Title: small monomeric GTPase (MGAL_10B004323), Mytilus galloprovincialis

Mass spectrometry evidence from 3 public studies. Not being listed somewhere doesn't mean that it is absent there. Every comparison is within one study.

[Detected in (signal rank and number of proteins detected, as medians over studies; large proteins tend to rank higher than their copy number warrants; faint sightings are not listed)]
* hemocytes [no. 660 of 1100 (1 study)]
* gill [no. 1200 of 3600 (1 study)]
* oocytes [no. 1600 of 2700 (1 study)]